## dcun1d2a, DCN1-like protein, Danio rerio [ENSDARP00000121845]

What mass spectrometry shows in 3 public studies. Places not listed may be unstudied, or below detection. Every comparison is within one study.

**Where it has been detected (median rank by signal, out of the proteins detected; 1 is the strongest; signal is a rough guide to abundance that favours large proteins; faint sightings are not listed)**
- ventricle [#2900 of 5000 (1 study)]
- atrium [#3600 of 5300 (1 study)]
- larval trunk [#3900 of 5700 (1 study)]
- larva [#4100 of 6000 (1 study)]